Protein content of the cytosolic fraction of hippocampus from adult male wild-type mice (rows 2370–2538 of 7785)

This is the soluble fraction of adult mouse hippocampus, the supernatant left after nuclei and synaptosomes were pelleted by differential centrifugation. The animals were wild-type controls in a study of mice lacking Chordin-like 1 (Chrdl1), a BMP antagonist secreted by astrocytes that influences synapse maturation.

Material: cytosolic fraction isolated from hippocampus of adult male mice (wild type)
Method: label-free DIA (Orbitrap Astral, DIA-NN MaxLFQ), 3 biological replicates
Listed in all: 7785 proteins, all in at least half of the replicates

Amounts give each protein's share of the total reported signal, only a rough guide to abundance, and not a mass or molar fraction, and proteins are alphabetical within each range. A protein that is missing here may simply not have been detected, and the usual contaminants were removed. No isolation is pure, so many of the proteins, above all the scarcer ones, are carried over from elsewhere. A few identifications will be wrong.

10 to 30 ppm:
Alanine--tRNA ligase, mitochondrial (Aars2) [Q14CH7]: annotated in: mitochondrion; ATP-binding cassette sub-family F member 1 (Abcf1) [Q6P542]: annotated in: cytoplasm and nucleus; Actin-binding LIM protein 2 (Ablim2) [Q8BL65]: annotated in: cytoplasm; 3-ketoacyl-CoA thiolase A, peroxisomal (Acaa1a) [Q921H8]: annotated in: peroxisome; Golgi resident protein GCP60 (Acbd3) [Q8BMP6]: annotated in: Golgi and mitochondrion; Actin-like protein 6B (Actl6b) [Q99MR0]: annotated in: nucleus; Alpha-actinin-2 (Actn2) [Q9JI91]: annotated in: cytoplasm and myofibril; Disintegrin and metalloproteinase domain-containing protein 23 (Adam23) [Q9R1V7]: annotated in: cell membrane and secreted; Adhesion G protein-coupled receptor L1 (Adgrl1) [Q80TR1]: annotated in: cell membrane and cell projection; Afadin (Afdn) [Q9QZQ1]: annotated in: cell junction and adherens junction; 1-acyl-sn-glycerol-3-phosphate acyltransferase gamma (Agpat3) [Q9D517]: annotated in: endoplasmic reticulum and nucleus; A-kinase anchor protein 10, mitochondrial (Akap10) [O88845]: annotated in: mitochondrion and membrane; RAC-beta serine/threonine-protein kinase (Akt2) [Q60823]: annotated in: cytoplasm and nucleus; AKT-interacting protein (Aktip) [Q64362]: annotated in: cytoplasm and cell membrane; Ankyrin-3 (Ank3) [G5E8K5]: annotated in: cytoplasm and cytoskeleton; Ankrd34a; Aldehyde oxidase 1 (Aox1) [O54754]: annotated in: cytoplasm; Amyloid-beta A4 precursor protein-binding family A member 2 (Apba2) [P98084]; Rho GTPase-activating protein 35 (Arhgap35) [Q91YM2]: annotated in: cytoplasm and cytoskeleton; Rho guanine nucleotide exchange factor 9 (Arhgef9) [Q3UTH8]: annotated in: cytoplasm and postsynaptic density; Acid ceramidase (Asah1) [Q9WV54]: annotated in: lysosome and secreted; Tether containing UBX domain for GLUT4 (Aspscr1) [Q8VBT9]: annotated in: endomembrane system and endoplasmic reticulum; Plasma membrane calcium-transporting ATPase 4 (Atp2b4) [Q6Q477]: annotated in: membrane and cell projection; Vesicle transport protein SEC20 (Bnip1) [Q6QD59]: annotated in: endoplasmic reticulum and mitochondrion; Carbonic anhydrase 1 (Ca1) [P13634]: annotated in: cytoplasm; Voltage-dependent L-type calcium channel subunit beta-2 (Cacnb2) [Q8CC27]: annotated in: cell membrane and sarcolemma; Coiled-coil domain-containing protein 92 (Ccdc92) [Q8VDN4]: annotated in: cytoplasm and cytoskeleton; Cell death-inducing p53-target protein 1 (Cdip1) [Q9DB75]: annotated in: late endosome membrane and lysosome; Charged multivesicular body protein 1a (Chmp1a) [Q921W0]: annotated in: cytoplasm and endosome membrane.
Charged multivesicular body protein 1B1 (Chmp1b1) [Q99LU0]: annotated in: cytoplasm and cytosol; Charged multivesicular body protein 2a (Chmp2a) [Q9DB34]: annotated in: late endosome membrane and cytoplasm; Clustered mitochondria protein homolog (Cluh) [Q5SW19]: annotated in: cytoplasm and cytoplasmic granule; Cap-specific mRNA (nucleoside-2'-O-)-methyltransferase 1 (Cmtr1) [Q9DBC3]: annotated in: nucleus; Cannabinoid receptor 1 (Cnr1) [P47746]: annotated in: cell membrane and mitochondrion; Ubiquinone biosynthesis protein COQ9, mitochondrial (Coq9) [Q8K1Z0]: annotated in: mitochondrion; Complexin-1 (Cplx1) [P63040]: annotated in: cytoplasm and cytosol; DENN domain-containing protein 4B (Dennd4b) [Q3U1Y4]: annotated in: Golgi; ATP-dependent DNA/RNA helicase DHX36 (Dhx36) [Q8VHK9]: annotated in: nucleus and cytoplasm; Exosome complex exonuclease RRP44 (Dis3) [Q9CSH3]: annotated in: cytoplasm and nucleus; DIS3-like exonuclease 2 (Dis3l2) [Q8CI75]: annotated in: cytoplasm and p-body; Dystrophia myotonica WD repeat-containing protein (Dmwd) [Q08274]: annotated in: cytoplasm and nucleus; Dedicator of cytokinesis protein 10 (Dock10) [Q8BZN6]: annotated in: nucleus and cytoplasm; Dedicator of cytokinesis protein 3 (Dock3) [Q8CIQ7]: annotated in: cytoplasm; Developmentally-regulated GTP-binding protein 1 (Drg1) [P32233]: annotated in: nucleus and cytoplasm; Deoxyuridine 5'-triphosphate nucleotidohydrolase (Dut) [Q9CQ43]: annotated in: nucleus; Proteasome adapter and scaffold protein ECM29 (Ecpas) [Q6PDI5]: annotated in: endoplasmic reticulum and endosome; Enhancer of mRNA-decapping protein 4 (Edc4) [Q3UJB9]: annotated in: cytoplasm and p-body; Endoplasmic reticulum-Golgi intermediate compartment protein 1 (Ergic1) [Q9DC16]: annotated in: endoplasmic reticulum and Golgi; Erlin-2 (Erlin2) [Q8BFZ9]: annotated in: endoplasmic reticulum; Endoplasmic reticulum resident protein 44 (Erp44) [Q9D1Q6]: annotated in: endoplasmic reticulum; Ethanolamine-phosphate phospho-lyase (Etnppl) [Q8BWU8]: annotated in: mitochondrion; Exocyst complex component 6B (Exoc6b) [A6H5Z3]; Exocyst complex component 8 (Exoc8) [Q6PGF7]: annotated in: cytoplasm and perinuclear region; Fas apoptotic inhibitory molecule 1 (Faim) [Q9WUD8]: annotated in: cytoplasm; Constitutive coactivator of peroxisome proliferator-activated receptor gamma (Fam120b) [Q6RI63]: annotated in: nucleus; Constitutive coactivator of PPAR-gamma-like protein 2 (Fam120c) [Q8C3F2]; RNA 2'-O-methyltransferase FBLL1 (Fbll1) [Q80WS3]: annotated in: nucleus and nucleolus; L-fucose kinase (Fcsk) [Q7TMC8].
FAD synthase (Flad1) [Q8R123]: annotated in: cytoplasm; Formin-binding protein 1 (Fnbp1) [Q80TY0]: annotated in: cytoplasm and cytoskeleton; FERM domain-containing protein 4A (Frmd4a) [Q8BIE6]: annotated in: cytoplasm and cytoskeleton; DOMON domain-containing protein FRRS1L (Frrs1l) [B1AXV0]: annotated in: cell membrane and synapse; Gamma-aminobutyric acid receptor-associated protein-like 1 (Gabarapl1) [Q8R3R8]: annotated in: cytoplasmic vesicle and autophagosome; UDP-glucose 4-epimerase (Gale) [Q8R059]; Guanidinoacetate N-methyltransferase (Gamt) [O35969]: annotated in: cell projection and microvillus; GRIP and coiled-coil domain-containing protein 2 (Gcc2) [Q8CHG3]: annotated in: cytoplasm and Golgi; Stalled ribosome sensor GCN1 (Gcn1) [E9PVA8]: annotated in: cytoplasm; Glucocorticoid-induced transcript 1 protein (Glcci1) [Q8K3I9]; Glycerophosphocholine phosphodiesterase GPCPD1 (Gpcpd1) [Q8C0L9]: annotated in: cytoplasm and cytosol; G-protein-signaling modulator 1 (Gpsm1) [Q6IR34]: annotated in: cytoplasm and cytosol; Glutamate receptor 3 (Gria3) [Q9Z2W9]: annotated in: cell membrane and postsynaptic cell membrane; Histone H3.1 (H3c1) [P68433]: annotated in: nucleus and chromosome; E3 ubiquitin-protein ligase HACE1 (Hace1) [Q3U0D9]: annotated in: Golgi and cytoplasm; Trifunctional enzyme subunit alpha, mitochondrial (Hadha) [Q8BMS1]: annotated in: mitochondrion; Histone deacetylase 4 (Hdac4) [Q6NZM9]: annotated in: nucleus and cytoplasm; Vigilin (Hdlbp) [Q8VDJ3]: annotated in: cytoplasm and nucleus; Beta-hexosaminidase subunit alpha (Hexa) [P29416]: annotated in: lysosome; Heat shock protein beta-1 (Hspb1) [P14602]: annotated in: cytoplasm and nucleus; Importin-11 (Ipo11) [Q8K2V6]: annotated in: cytoplasm and nucleus; IQ motif and SEC7 domain-containing protein 3 (Iqsec3) [Q3TES0]: annotated in: cytoplasm and postsynaptic density; Kalirin (Kalrn) [A2CG49]: annotated in: cytoplasm and cytoskeleton; E3 ubiquitin-protein ligase KCMF1 (Kcmf1) [Q80UY2]: annotated in: cytoplasm and late endosome; Potassium voltage-gated channel subfamily A member 4 (Kcna4) [Q61423]: annotated in: cell membrane and cell projection; Kinesin-like protein KIF3C (Kif3c) [O35066]: annotated in: cytoplasm and cytoskeleton; Kelch-like protein 22 (Klhl22) [Q99JN2]: annotated in: cytoplasm and cytosol; Importin subunit alpha-5 (Kpna1) [Q60960]: annotated in: cytoplasm and nucleus; Neural cell adhesion molecule L1 (L1cam) [P11627]: annotated in: cell membrane and cell projection.
Lysosome-associated membrane glycoprotein 1 (Lamp1) [P11438]: annotated in: lysosome and endosome membrane; Ragulator complex protein LAMTOR3 (Lamtor3) [O88653]: annotated in: late endosome membrane; La-related protein 1 (Larp1) [Q6ZQ58]: annotated in: cytoplasm and cytoplasmic granule; Endoplasmic reticulum junction formation protein lunapark (Lnpk) [Q7TQ95]: annotated in: endoplasmic reticulum; U6 snRNA-associated Sm-like protein LSm2 (Lsm2) [O35900]: annotated in: nucleus; U6 snRNA-associated Sm-like protein LSm8 (Lsm8) [Q6ZWM4]: annotated in: nucleus; LysM and putative peptidoglycan-binding domain-containing protein 2 (Lysmd2) [Q9D7V2]; Macoilin (Maco1) [Q7TQE6]: annotated in: rough endoplasmic reticulum membrane and nucleus; Ensconsin (Map7) [O88735]: annotated in: cytoplasm and perinuclear region; Serine/threonine-protein kinase MARK1 (Mark1) [Q8VHJ5]: annotated in: cell membrane and cytoplasm; Microtubule-associated serine/threonine-protein kinase 1 (Mast1) [Q9R1L5]: annotated in: cell membrane and cytoplasm; [F-actin]-monooxygenase MICAL3 (Mical3) [Q8CJ19]: annotated in: cytoplasm and cell cortex; Myosin-14 (Myh14) [Q6URW6]; Nuclear autoantigenic sperm protein (Nasp) [Q99MD9]: annotated in: cytoplasm and nucleus; Cytoplasmic protein NCK2 (Nck2) [O55033]: annotated in: cytoplasm and endoplasmic reticulum; NudC domain-containing protein 2 (Nudcd2) [Q9CQ48]: annotated in: chromosome and centromere; Inositol polyphosphate 5-phosphatase OCRL (Ocrl) [Q6NVF0]: annotated in: cytoplasmic vesicle and phagosome membrane; Prolyl 3-hydroxylase OGFOD1 (Ogfod1) [Q3U0K8]: annotated in: cytoplasm and nucleus; Protein-arginine deiminase type-2 (Padi2) [Q08642]: annotated in: cytoplasm; Propionyl-CoA carboxylase beta chain, mitochondrial (Pccb) [Q99MN9]: annotated in: mitochondrion; Prenylcysteine oxidase 1-like (Pcyox1l) [Q8C7K6]: annotated in: secreted; Phytanoyl-CoA dioxygenase domain-containing protein 1 (Phyhd1) [Q9DB26]; 1-phosphatidylinositol 4,5-bisphosphate phosphodiesterase delta-1 (Plcd1) [Q8R3B1]; Plasmolipin (Pllp) [Q9DCU2]: annotated in: membrane and cell membrane; Phosphomannomutase 2 (Pmm2) [Q9Z2M7]: annotated in: cytoplasm; Peptidyl-prolyl cis-trans isomerase H (Ppih) [Q9D868]: annotated in: nucleus and cytoplasm; Protein phosphatase 1L (Ppm1l) [Q8BHN0]: annotated in: membrane; Pre-mRNA-processing-splicing factor 8 (Prpf8) [Q99PV0]: annotated in: nucleus; Polypyrimidine tract-binding protein 1 (Ptbp1) [P17225]: annotated in: nucleus.
Pleiotrophin (Ptn) [P63089]: annotated in: secreted; KH domain-containing RNA-binding protein QKI (Qki) [Q9QYS9]: annotated in: cytoplasm and nucleus; Rab11 family-interacting protein 5 (Rab11fip5) [Q8R361]: annotated in: cytoplasm and recycling endosome membrane; Rab GTPase-binding effector protein 2 (Rabep2) [Q91WG2]: annotated in: cytoplasm and early endosome; Rab5 GDP/GTP exchange factor (Rabgef1) [Q9JM13]: annotated in: cytoplasm and early endosome; Histone-binding protein RBBP4 (Rbbp4) [Q60972]: annotated in: nucleus and chromosome; Retinoblastoma-binding protein 5 (Rbbp5) [Q8BX09]: annotated in: nucleus; RNA binding protein fox-1 homolog 3 (Rbfox3) [Q8BIF2]: annotated in: nucleus and cytoplasm; GTP-binding protein REM 2 (Rem2) [Q8VEL9]: annotated in: cell membrane; Rho-related GTP-binding protein RhoG (Rhog) [P84096]: annotated in: cell membrane; Regulating synaptic membrane exocytosis protein 1 (Rims1) [Q99NE5]: annotated in: cell membrane and synapse; Ribosomal protein eL22-like 1 (Rpl22l1) [Q9D7S7]; Dolichyl-diphosphooligosaccharide--protein glycosyltransferase subunit 2 (Rpn2) [Q9DBG6]: annotated in: endoplasmic reticulum; Regulation of nuclear pre-mRNA domain-containing protein 1B (Rprd1b) [Q9CSU0]: annotated in: nucleus; Scaffold attachment factor B1 (Safb) [D3YXK2]: annotated in: nucleus; Sodium channel regulatory subunit beta-2 (Scn2b) [Q56A07]: annotated in: cell membrane and cell projection; Protein sidekick-2 (Sdk2) [Q6V4S5]: annotated in: cell membrane and synapse; SEC14-like protein 1 (Sec14l1) [A8Y5H7]: annotated in: cytoplasm and Golgi; Serpinb9; Actin-histidine N-methyltransferase (Setd3) [Q91WC0]: annotated in: cytoplasm and nucleus; Sideroflexin-5 (Sfxn5) [Q925N0]: annotated in: mitochondrion; SH2B adapter protein 1 (Sh2b1) [Q91ZM2]: annotated in: cytoplasm and membrane; Excitatory amino acid transporter 3 (Slc1a1) [P51906]: annotated in: cell membrane and apical cell membrane; Solute carrier family 2, facilitated glucose transporter member 1 (Slc2a1) [P17809]: annotated in: cell membrane and photoreceptor inner segment; Sodium/hydrogen exchanger 1 (Slc9a1) [Q61165]: annotated in: cell membrane and basolateral cell membrane; Mothers against decapentaplegic homolog 3 (Smad3) [Q8BUN5]: annotated in: cytoplasm and nucleus; Signal recognition particle subunit SRP68 (Srp68) [Q8BMA6]: annotated in: cytoplasm and nucleus; Single-stranded DNA-binding protein 2 (Ssbp2) [Q9CYZ8]: annotated in: nucleus; Transcription elongation factor SPT5 (Supt5h) [O55201]: annotated in: nucleus.
Synaptic vesicle glycoprotein 2C (Sv2c) [Q69ZS6]: annotated in: cytoplasmic vesicle and secretory vesicle; Synaptotagmin-12 (Syt12) [Q920N7]: annotated in: cytoplasmic vesicle and secretory vesicle; TBC1 domain family member 10B (Tbc1d10b) [Q8BHL3]: annotated in: cytoplasm; TBC1 domain family member 17 (Tbc1d17) [Q8BYH7]: annotated in: cytoplasmic vesicle and autophagosome; TBC1 domain family member 8B (Tbc1d8b) [A3KGB4]: annotated in: cytoplasm and cytosol; Tubulin-specific chaperone A (Tbca) [P48428]: annotated in: cytoplasm and cytoskeleton; Thymocyte nuclear protein 1 (Thyn1) [Q91YJ3]: annotated in: nucleus; Transmembrane emp24 domain-containing protein 2 (Tmed2) [Q9R0Q3]: annotated in: cytoplasmic vesicle membrane and cytoplasmic vesicle; Transmembrane emp24 domain-containing protein 9 (Tmed9) [Q99KF1]: annotated in: endoplasmic reticulum and Golgi; Transportin-1 (Tnpo1) [Q8BFY9]: annotated in: cytoplasm and nucleus; Tetraspanin-2 (Tspan2) [Q922J6]: annotated in: membrane; Uridine 5'-monophosphate synthase (Umps) [P13439]; Ubiquitin carboxyl-terminal hydrolase 11 (Usp11) [Q99K46]: annotated in: nucleus and cytoplasm; Ubiquitin carboxyl-terminal hydrolase 24 (Usp24) [B1AY13]; Protein VAC14 homolog (Vac14) [Q80WQ2]: annotated in: endosome membrane and microsome membrane; Vam6/Vps39-like protein (Vps39) [Q8R5L3]: annotated in: cytoplasm and lysosome; Vacuolar protein sorting-associated protein 8 homolog (Vps8) [Q0P5W1]; von Willebrand factor A domain-containing protein 5A (Vwa5a) [Q99KC8]; WASH complex subunit 4 (Washc4) [Q3UMB9]: annotated in: early endosome; WW domain-binding protein 4 (Wbp4) [Q61048]: annotated in: nucleus; WD repeat and FYVE domain-containing protein 3 (Wdfy3) [Q6VNB8]: annotated in: nucleus and cytoplasm; Zinc finger CCCH domain-containing protein 6 (Zc3h6) [Q8BYK8]; NFX1-type zinc finger-containing protein 1 (Znfx1) [Q8R151]: annotated in: mitochondrion and cytoplasm; Protein zyg-11 homolog B (Zyg11b) [Q3UFS0].